Title: alsD – Alpha-acetolactate decarboxylase in Bacillus subtilis [Q04777]

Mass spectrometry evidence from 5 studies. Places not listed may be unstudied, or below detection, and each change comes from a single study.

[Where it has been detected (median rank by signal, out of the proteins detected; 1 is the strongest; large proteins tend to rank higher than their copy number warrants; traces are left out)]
pellicle biofilm; rank 1300 of 2500 (1 study)
cultured cells; rank 1100 of 1800 (4 studies, 490 to 1400)

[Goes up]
pellicle biofilm of Bacillus subtilis NCIB 3610; 20 h vs 8 h of biofilm growth: 20× (n=3)
pellicle biofilm of Bacillus subtilis NCIB 3610; 32 h vs 8 h of biofilm growth: 8.5× (n=3)

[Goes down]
Bacillus subtilis PY79 wild-type cells; 3% ethanol (60 min) vs untreated: 3× (n=3)
Bacillus subtilis PY79 cells with clean deletion of rsbRA-rsbS and all other stressosome components; 3% ethanol (60 min) vs untreated, in stressosome deletion strain: 4.5× (n=3)